# Chaetomium thermophilum CTHT_0002430, T-complex protein 1 subunit gamma

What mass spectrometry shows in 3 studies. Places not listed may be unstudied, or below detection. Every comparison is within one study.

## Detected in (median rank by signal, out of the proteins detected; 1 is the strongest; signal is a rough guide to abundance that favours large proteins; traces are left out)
- mycelium [no. 120 of 3700 (1 study)]
- cultured cells [no. 400 of 5000 (1 study)]

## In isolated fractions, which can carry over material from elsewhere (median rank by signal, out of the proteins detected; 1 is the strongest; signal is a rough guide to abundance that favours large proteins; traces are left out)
- cultured cells, high-molecular-weight SEC fractions [no. 100 of 3000 (1 study)]